Schizosaccharomyces pombe pdc1 – Enhancer of mRNA-decapping protein 4-like protein pdc1

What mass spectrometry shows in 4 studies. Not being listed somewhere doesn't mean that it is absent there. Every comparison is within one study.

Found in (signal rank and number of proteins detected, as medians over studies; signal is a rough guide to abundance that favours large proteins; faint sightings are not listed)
- cultured cells: no. 410 of 2400 (3 studies, 340 to 680)

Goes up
- thiamine (4 h, slp1 repression) vs 0 h [fission yeast p41-nmt1:slp1 cells grown in EMM]: 2.1x (n=4)
- thiamine (5 h, slp1 repression) vs 0 h [fission yeast p41-nmt1:slp1 cells grown in EMM]: 2.5x (n=4)
- thiamine (6 h, slp1 repression) vs 0 h [fission yeast p41-nmt1:slp1 cells grown in EMM]: 1.8x (n=4)
- phosphate-free medium for 4 h vs before starvation [Schizosaccharomyces pombe whole-cell lysates]: 1.4x
- phosphate-free medium for 8 h vs before starvation [Schizosaccharomyces pombe whole-cell lysates]: 1.7x
- phosphate-free medium for 12 h vs before starvation [Schizosaccharomyces pombe whole-cell lysates]: 1.7x
- phosphate-free medium for 24 h vs before starvation [Schizosaccharomyces pombe whole-cell lysates]: 1.8x